**Uncharacterized ABC transporter ATP-binding protein C825.01 (SPCC825.01), Schizosaccharomyces pombe**

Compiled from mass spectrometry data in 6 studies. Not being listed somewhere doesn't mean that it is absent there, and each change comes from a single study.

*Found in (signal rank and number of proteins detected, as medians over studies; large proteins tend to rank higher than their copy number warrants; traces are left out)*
- cultured cells: no. 640 of 1800 (4 studies, 380 to 700)

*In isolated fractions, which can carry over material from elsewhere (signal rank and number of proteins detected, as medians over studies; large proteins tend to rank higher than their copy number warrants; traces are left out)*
- cultured cells, culture medium: no. 600 of 2800 (1 study)

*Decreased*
- phosphate-free medium for 4 h vs before starvation [Schizosaccharomyces pombe whole-cell lysates]: 1.5-fold
- phosphate-free medium for 8 h vs before starvation [Schizosaccharomyces pombe whole-cell lysates]: 2-fold
- phosphate-free medium for 12 h vs before starvation [Schizosaccharomyces pombe whole-cell lysates]: 2.6-fold
- phosphate-free medium for 24 h vs before starvation [Schizosaccharomyces pombe whole-cell lysates]: 2.9-fold